== Neurospora crassa NCU03572 – SWI-SNF complex subunit ==

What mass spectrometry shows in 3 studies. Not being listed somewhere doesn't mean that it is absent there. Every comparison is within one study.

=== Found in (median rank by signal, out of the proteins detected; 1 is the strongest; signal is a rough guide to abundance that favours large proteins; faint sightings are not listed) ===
conidia [no. 1100 of 3600 (1 study)]
mycelium [no. 1700 of 3600 (1 study)]
cultured cells [no. 2200 of 3200 (2 studies, 1900 to 2400)]